**Ixodes ricinus midgut after five days of blood feeding compared with unfed ticks (rows 1–206 of 412)**

By the fifth day of attachment, adult female hard ticks are approaching the rapid engorgement phase, and the midgut has expanded to store and digest host blood. Midguts of adult Ixodes ricinus were dissected from unfed ticks and from ticks fed for five days on guinea pigs, washed, and their proteins compared.

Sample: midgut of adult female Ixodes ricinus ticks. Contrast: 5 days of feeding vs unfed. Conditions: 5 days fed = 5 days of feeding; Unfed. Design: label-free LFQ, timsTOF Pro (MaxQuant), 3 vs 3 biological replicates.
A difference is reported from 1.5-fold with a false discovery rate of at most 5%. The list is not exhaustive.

Of 937 proteins compared, 183 were higher and 229 lower in “5 days fed” than in “Unfed”.

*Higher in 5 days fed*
- A0A131XX37 (Putative peritrophic membrane chitin binding protein); 120x, 3/3 agree, q=4e-06
- V5I497 (ATP-citrate synthase); 15x, 3/3 agree, q=0.0002
- A0A131Y200 (putative 40s ribosomal protein s18); 14x, 3/3 agree, q=0.0007
- V5H5D1 (Putative secreted protein); 13x, 3/3 agree, q=0.0005
- A0A0K8RAF0 (Putative er protein with keel retention signal); 11x, 3/3 agree, q=0.0008
- A0A2L1FDS6 (Calreticulin); 11x, 3/3 agree, q=0.0005
- A0A0K8R9X6 (putative degradation arginine-rich protein for mis-folding - signalP detected); 10x, 3/3 agree, q=0.0004
- V5IC75 (Putative reticulocalbin calumenin dna supercoiling factor); 9.3x, 3/3 agree, q=0.001
- V5IES6 (Putative peritrophic membrane chitin binding protein); 9.2x, 3/3 agree, q=0.0006
- V5IFH0 (putative xin actin-binding repeat-containing protein 2); 8.9x, 3/3 agree, q=0.001
- V5H217 (Beta-hexosaminidase); 8.7x, 3/3 agree, q=0.0006
- V5IJL8 (Putative secreted protein); 8.6x, 3/3 agree, q=0.0006
- V5HJ17 (Polyadenylate-binding protein); 8.2x, 3/3 agree, q=0.002
- V5HJI0 (Putative myosin regulatory light chain ef-hand protein superfamily); 6.7x, 3/3 agree, q=0.0009
- A0A0K8RGE6 (Putative conserved secreted protein); 6.7x, 3/3 agree, q=0.0009
- A0A090XBR7 (putative niemann-pick); 6.4x, 3/3 agree, q=0.01
- V5HWH3 (Putative glutathione s-transferase); 6.4x, 3/3 agree, q=0.003
- V5H3K2 (putative alkaline phosphatase tissue-nonspecific isozyme - signalP detected); 6.4x, 3/3 agree, q=0.004
- A0A131XPJ8 (putative 60s ribosomal protein l5); 6.3x, 3/3 agree, q=0.003
- A0A0K8RPK0 (Putative 40s ribosomal protein); 6.2x, 3/3 agree, q=0.0006
- A0A0K8RGG2 (Heat shock protein 83); 5.8x, 3/3 agree, q=0.0007
- V5HQC5 (Putative vigilin); 5.8x, 3/3 agree, q=0.0009
- V5IJN1 (Putative hydrolytic enzyme of the alpha/beta hydrolase fold); 5.7x, 3/3 agree, q=0.0002
- V5ICT5 (Putative conserved secreted protein); 5.6x, 3/3 agree, q=0.002
- A0A0K8R5J6 (Putative dna-bridging protein baf); 5.6x, 3/3 agree, q=0.03
- A0A131XY70 (Putative aldehyde dehydrogenase); 5.4x, 3/3 agree, q=0.005
- A0A0K8RJV4 (Protein disulfide-isomerase); 5.3x, 3/3 agree, q=0.0004
- V5H1Y6 (putative thioredoxin/protein disulfide isomerase - signalP detected); 5.1x, 3/3 agree, q=0.0004
- A0A131XWC4 (putative vesicle coat protein clathrin light chain); 4.7x, 3/3 agree, q=0.002
- Irseq_1009453 (putative epidermal growth factor receptor kinase substrate); 4.5x, 3/3 agree, q=0.02
- V5GX45 (Putative cytochrome b5 cytochrome b5 cytochrome b5); 4.4x, 3/3 agree, q=0.008
- A0A0K8R3S4 (Protein disulfide-isomerase); 4.1x, 3/3 agree, q=0.001
- V5H192 (putative academ-2 adi, partial); 3.9x, 3/3 agree, q=0.007
- A0A090XFE9 (Putative calnexin); 3.7x, 3/3 agree, q=0.005
- A0A0K8RIU3 (putative heat shock 70 kda protein 5); 3.6x, 3/3 agree, q=0.0005
- V5IFR2 (putative asparaginyl peptidase, partial); 3.6x, 3/3 agree, q=0.002
- GST1 (Heme-inducible glutathione S-transferase); 3.6x, 3/3 agree, q=0.001
- A0A090XD06 (Putative cathepsin b-like cysteine protease form 1); 3.5x, 3/3 agree, q=0.007
- V5HDT5 (Putative cathepsin b); 3.4x, 3/3 agree, q=0.01
- A0A0K8RIT3 (ATP synthase F1 subunit epsilon); 3.4x, 3/3 agree, q=0.02
- rps4 (40S ribosomal protein S4); 3.4x, 3/3 agree, q=0.04
- A0A0K8RP16 (Dolichyl-diphosphooligosaccharide--protein glycosyltransferase subunit 1); 3.4x, 3/3 agree, q=0.002
- A0A131Y3C1 (putative 40s ribosomal protein s11); 3.4x, 3/3 agree, q=0.01
- A0A0K8REE7 (60S acidic ribosomal protein P0); 3.3x, 3/3 agree, q=0.02
- A0A0K8RCM1 (putative sorting nexin snx6/tfaf2); 3.3x, 3/3 agree, q=0.005
- A0A0K8R7S4 (Putative troponin i); 3.3x, 3/3 agree, q=0.003
- Irseq_780802 (putative cathepsin b - signalP detected); 3.3x, 3/3 agree, q=0.004
- A0A0K8R8U3 (DUF3456 domain-containing protein); 3.3x, 3/3 agree, q=0.02
- A4GTA7 (Cathepsin B-like cysteine protease form 1); 3.2x, 3/3 agree, q=0.03
- A0A0K8RJF7 (EF-hand domain-containing protein); 3.2x, 3/3 agree, q=0.008
- A0A131Y7V1 (Putative ribosomal protein l22); 3.2x, 3/3 agree, q=0.01

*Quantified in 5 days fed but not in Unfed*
- A0A131Y8I5 (putative ml domain protein, partial); 3/3 replicates
- A0A0K8RNX9 (Putative ml domain protein); 3/3 replicates
- V5HE67 (3-oxoacyl-[acyl-carrier-protein] reductase); 3/3 replicates
- V5GJA3 (Putative peritrophic membrane chitin binding protein); 3/3 replicates
- A0A147BGZ2 (Putative deoxyribonuclease ii); 3/3 replicates
- seqSigP-949932 (putative mucin - signalP detected); 3/3 replicates
- A0A131Y8W8 (putative ml domain-containing protein, partial); 3/3 replicates
- V5H1L6 (Putative catalytic domain of chitin deacetylase-like protein); 3/3 replicates
- A0A0K8RGC6 (Peptidylprolyl isomerase); 3/3 replicates
- A0A131YB80 (putative ml domain-containing protein, partial); 3/3 replicates
- Irseq_1010730 (putative mucin); 3/3 replicates
- V5HBP7 (Putative conserved secreted protein); 3/3 replicates
- Irseq_726248 (putative mucin - 51 OH-glycosylation sites - 51 NetOglyc sites); 3/3 replicates
- A0A131Y6H1 (putative peritrophic membrane chitin binding protein, partial); 3/3 replicates
- A0A131Y4C3 (putative conserved secreted protein precursor, partial); 3/3 replicates
- Irseq_795027 (putative ribosomal s17); 3/3 replicates
- A0A131Y9M9 (Putative catalytically inactive chitinase-like lectin); 3/3 replicates
- A0A6B0VG57 (Putative molecular chaperone grp170/sil1 hsp70 superfamily protein); 3/3 replicates
- A0A131YB55 (putative secreted protein); 3/3 replicates
- A0A131Y8N3 (putative peritrophic membrane chitin binding protein, partial); 3/3 replicates
- V5IF86 (Putative conserved secreted protein); 3/3 replicates
- A0A6B0VD03 (Putative trypsin-like serine protease); 3/3 replicates
- A0A131Y217 (putative matricellular protein osteonectin/sparc/bm-40); 3/3 replicates
- A0A0K8R9S5 (Putative dna-binding protein of the nucleobindin family); 3/3 replicates
- A0A0K8RK36 (Putative g protein); 3/3 replicates
- A0A131Y706 (putative conserved secreted protein precursor, partial); 3/3 replicates
- A0A131XZE6 (putative protein 5nuc); 3/3 replicates
- A0A6B0UYS0 (putative multiple coagulation factor deficiency 2-like protein - signalP detected); 3/3 replicates
- V5HX25 (putative cytidine deaminase); 3/3 replicates
- A7UAJ2 (ML-domain containing protein); 3/3 replicates
- A0A131Y5B1 (putative reeler); 3/3 replicates
- Irseq_826207 (putative ergic-53 and ergl type 1 transmembrane protein); 3/3 replicates
- A0A131YAX9 (putative microtubule-associated protein futsch, partial); 3/3 replicates
- V5HC21 (Putative reeler); 3/3 replicates
- Irseq_1339346 (putative histone 2a); 3/3 replicates
- V5H2D9 (Putative calcium ion binding protein); 3/3 replicates
- A0A090XEI2 (Putative peritrophic membrane chitin binding protein); 3/3 replicates
- V5ICT3 (Alpha-amylase); 3/3 replicates
- V5H2T4 (Putative lpxtg-motif cell wall anchor domain protein); 3/3 replicates
- V5GM05 (Putative mam domain protein); 3/3 replicates
- V5IC11 (putative grp - signalP detected); 3/3 replicates
- A0A090X9S7 (Uncharacterized protein); 3/3 replicates
- A0A131Y789 (Putative tick til 9); 3/3 replicates
- B0LUH3 (Thioredoxin peroxidase); 3/3 replicates
- A0A147BLN7 (putative sterol o-acyltransferase); 3/3 replicates
- A0A131Y676 (Putative salivary selenoprotein); 3/3 replicates
- V5I359 (RNA helicase); 3/3 replicates
- V5I493 (Putative secreted protein); 3/3 replicates
- V5GYB9 (putative glutathione s-transferase); 3/3 replicates
- A0A147BXB7 (Putative cell adhesion molecule); 3/3 replicates
- A0A6B0VB11 (putative serine carboxypeptidase - signalP detected); 3/3 replicates
- A0A090XCG9 (protein folding - signalP detected); 3/3 replicates

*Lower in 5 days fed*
- V5ID45 (Putative conserved secreted protein); 64x, 2/2 agree, q=0.0006
- A0A0K8RH49 (Putative cuticle protein); 48x, 2/2 agree, q=0.0001
- V5ICC8 (Beta-N-acetylhexosaminidase); 33x, 3/3 agree, q=0.0005
- A0A0K8RB95 (putative acetyl-coa hydrolase); 25x, 2/2 agree, q=0.0003
- V5H088 (Putative sulfotransferase); 21x, 2/2 agree, q=0.0001
- A0A0K8RDN7 (Putative differentiation-related protein); 20x, 3/3 agree, q=0.0001
- V5HCH2 (Putative cell-matrix adhesion); 12x, 3/3 agree, q=3e-05
- A0A131XZG4 (putative rho guanine nucleotide exchange factor cdep); 12x, 3/3 agree, q=0.0002
- A0A131XVD3 (putative m20 domain-containing peptidase); 9.9x, 2/2 agree, q=0.0005
- A0A131Y8R2 (putative neural cell adhesion molecule l1, partial); 9.9x, 2/2 agree, q=0.001
- V5H3Q0 (Uncharacterized protein); 9x, 3/3 agree, q=0.0008
- A0A0K8R6Z2 (Putative enoyl-coa hydratase/isomerase); 8.2x, 2/2 agree, q=0.0006
- A0A147BUC1 (Ribose-5-phosphate isomerase); 7.3x, 3/3 agree, q=0.002
- A0A0K8RC31 (Putative macrophage migration inhibitory factor); 7.1x, 2/2 agree, q=0.0006
- A0A131Y077 (putative alcohol dehydrogenase class iii); 6.5x, 3/3 agree, q=0.005
- A0A0K8RJ68 (Putative medium-chain acyl-coa dehydrogenase); 6.2x, 3/3 agree, q=0.004
- A0A131XP47 (putative catalase pediculus us corporis catalase); 6.2x, 3/3 agree, q=0.0007
- V5HSY5 (putative electron transfer flavoprotein ubiquinone oxidoreductase); 6.1x, 2/2 agree, q=0.002
- V5HNL0 (Conserved secreted protein precursor); 5.9x, 3/3 agree, q=0.002
- A0A131Y3Z5 (putative replication factor-a protein 1, partial); 5.8x, 2/2 agree, q=0.02
- V5ICX2 (Putative nidogen); 5.7x, 3/3 agree, q=0.002
- A0A131XVM5 (putative dihydroorotase); 5.7x, 3/3 agree, q=0.0005
- V5HFD4 (Putative serine protease-like protein); 5.6x, 3/3 agree, q=0.02
- A0A131XWH3 (putative beta tubulin); 5.1x, 3/3 agree, q=0.006
- Fer (Ferritin); 5.1x, 3/3 agree, q=0.001
- A0A0K8RKN6 (Putative hydroxyacylglutathione hydrolase); 4.9x, 2/2 agree, q=0.001
- Irseq_1001926 (Conserved secreted protein precursor); 4.9x, 3/3 agree, q=0.005
- A0A147BVM6 (putative sodium/potassium-transporting atpase subunit alpha, partial); 4.8x, 3/3 agree, q=0.002
- A0A0K8RCB1 (2-phospho-D-glycerate hydro-lyase); 4.7x, 3/3 agree, q=0.001
- V5HPS8 (Putative actin-binding lim zn-finger protein limatin involved in axon guidance); 4.3x, 3/3 agree, q=0.002
- V5GGE1 (putative influenza virus ns1a-binding protein); 4.3x, 3/3 agree, q=0.02
- A0A0K8RNY7 (Preprodefensin); 3.9x, 3/3 agree, q=0.02
- A0A0K8RBW6 (Putative ubiquitin-conjugating enzyme e2); 3.9x, 2/2 agree, q=0.01
- A0A6B0VG42 (Putative netrin axonal chemotropic factor); 3.7x, 3/3 agree, q=0.002
- V5GM17 (Putative secreted protein); 3.6x, 3/3 agree, q=0.005
- A0A131XYQ3 (putative conserved plasma membrane protein); 3.6x, 3/3 agree, q=0.01
- A0A147BI21 (putative cysteine proteinase - signalP detected); 3.5x, 3/3 agree, q=0.004
- A0A0K8R5P4 (Putative zinc-binding protein of the histidine triad hit family); 3.5x, 2/2 agree, q=0.01
- A0A131XZT3 (putative synaptic vesicle membrane protein vat-1 log-like isoform x1); 3.5x, 2/2 agree, q=0.007
- A0A131XXH7 (Proteasome subunit alpha type); 3.5x, 3/3 agree, q=0.01
- Irseq_628994 (putative 3-ketoacyl-coa thiolase); 3.4x, 3/3 agree, q=0.004
- V5IK37 (S-adenosylmethionine synthase); 3.4x, 3/3 agree, q=0.007
- V5HZA2 (Putative splicing factor proline-and glutamine-rich); 3.4x, 3/3 agree, q=0.003
- A0A131Y743 (putative secreted protein); 3.3x, 3/3 agree, q=0.005
- A0A0K8RGA7 (Putative dorsal switch protein 1); 3.3x, 3/3 agree, q=0.003
- A0A131YCC3 (putative signal transduction protein p25, partial); 3.1x, 3/3 agree, q=0.01
- A0A131XXT4 (putative enoyl-coa hydratase); 3.1x, 3/3 agree, q=0.005
- A0A090X8N8 (Glutathione peroxidase); 3.1x, 3/3 agree, q=0.005
- A0A131XX10 (putative pfkb family carbohydrate kinase); 3.1x, 3/3 agree, q=0.009
- V5I183 (putative aconitase/aconitase aconitase superfamily); 3.1x, 3/3 agree, q=0.02
- V5HXT3 (Putative cuticle protein 64); 3.1x, 3/3 agree, q=0.04

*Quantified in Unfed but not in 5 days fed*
- V5GHJ0 (Putative chitin binding peritrophin-a domain protein); 3/3 replicates
- V5HKG8 (Putative cysteine s-methyltransferase); 3/3 replicates
- A0A131Y370 (putative methyltransferase); 3/3 replicates
- A0A147BWI8 (Putative btsp); 3/3 replicates
- V5GJT1 (Uncharacterized protein); 3/3 replicates
- V5H0Y7 (putative cystatin-2 precursor, partial); 3/3 replicates
- V5HNY8 (Putative mam domain protein); 3/3 replicates
- V5HBI1 (Putative secreted protein); 3/3 replicates
- A0A147BVC4 (Putative cuticular protein analogous to peritrophins 3-e); 3/3 replicates
- A0A0K8R7T4 (putative rna recognition motif 2 in serine/arginine-rich splicing factor 4 - 26 OH-glycosylation sites - 26 NetOglyc sites); 3/3 replicates
- A0A0K8RM58 (putative splicing factor 3b subunit 4 ixodes ricinus); 3/3 replicates
- A0A0K8RL46 (putative glutathione s-transferase); 3/3 replicates
- A0A131XP82 (putative formimidoyltransferase-cyclodeaminase); 3/3 replicates
- V5H559 (putative secreted protein precursor, partial); 3/3 replicates
- A0A147BWR2 (putative defensin - Conserved membrane protein putative - Membrane anchor detected - 2 predicted membrane helices); 3/3 replicates
- A0A090X9D1 (Putative secreted protein); 3/3 replicates
- A0A147BXM5 (Putative btsp); 3/3 replicates
- A0A131XZU9 (putative mitochondrial/plastidial beta-ketoacyl-acp reductase); 3/3 replicates
- V5GJN1 (Putative vitellogenin-2); 3/3 replicates
- V5H8F9 (Solute carrier organic anion transporter family member); 3/3 replicates
- V5GZP6 (putative secreted papa repeat protein, partial); 3/3 replicates
- A0A131XVH2 (putative alpha tubulin); 3/3 replicates
- Irseq_1033263 (putative acetylcholinesterase/butyrylcholinesterase signal transduction mechanism - signalP detected); 3/3 replicates
- seqSigP-626681 (putative cathepsin b - signalP detected); 3/3 replicates
- seqSigP-945427 (putative mucin - signalP detected - GPI anchored); 3/3 replicates
- A0A0K8RPU0 (Proteasome subunit alpha type); 3/3 replicates
- A0A090X8Q1 (putative peroxisomal 3-ketoacyl-coa-thiolase); 3/3 replicates
- V5H0V0 (Putative phosphoglucomutase); 3/3 replicates
- V5I185 (Uncharacterized protein); 3/3 replicates
- A0A0K8RNZ5 (Putative glyoxylase); 3/3 replicates
- A0A0K8RDY9 (putative cysteinyl peptidase - signalP detected); 3/3 replicates
- V5HQU4 (putative protein ndrg1 - 11 OH-glycosylation sites - 11 NetOglyc sites); 3/3 replicates
- A0A131Y4T1 (putative flotillin); 3/3 replicates
- A0A131XXQ7 (putative ca2+-binding actin-bundling protein actinin - probable fragment); 3/3 replicates
- V5IJF2 (Uncharacterized protein); 3/3 replicates
- V5HFA0 (Putative tetraspanin family); 3/3 replicates
- V5H9G9 (putative nucleolar protein 58); 3/3 replicates
- V5HJQ1 (putative ca2+/calmodulin-dependent protein kinase ii); 3/3 replicates
- A0A0K8R8H6 (putative 20s proteasome); 3/3 replicates
- A0A0K8R7N7 (Putative cytotoxin-like protein); 3/3 replicates
- V5HDN5 (Putative gamma-butyrobetaine2-oxoglutarate dioxygenase); 3/3 replicates
- A0A131Y139 (putative acetylcholinesterase/butyrylcholinesterase); 3/3 replicates
- A0A131Y7K5 (putative secreted protein, partial); 3/3 replicates
- A0A6B0VED9 (Putative adhesion-type protein); 3/3 replicates
- seqSigP-636763 (putative cytotoxin - signalP detected); 3/3 replicates
- A0A090XAJ8 (Putative heat shock protein); 3/3 replicates
- V5IH29 (Putative dosage compensation complex subunit mle); 3/3 replicates
- Irseq_638533 (putative neural cell adhesion molecule l1 - probable fragment); 3/3 replicates
- A0A131XY06 (putative ornithine aminotransferase mitochondrial isoform 2); 3/3 replicates
- V5I0H8 (putative sulfotransferase); 3/3 replicates
- A0A131Y3Y3 (Putative mitochondrial/plastidial beta-ketoacyl-acp reductase); 3/3 replicates
- A0A131Y0H4 (putative glycogen phosphorylase); 3/3 replicates

Endoplasmic reticulum folding factors, including calreticulin, a reticulocalbin-like protein and protein disulfide-isomerases, increase together with peritrophic matrix proteins and ribosomal proteins. Mitochondrial fatty acid oxidation enzymes such as medium-chain acyl-CoA dehydrogenase, enoyl-CoA hydratase and electron transfer flavoprotein-ubiquinone oxidoreductase are lower than in unfed midguts.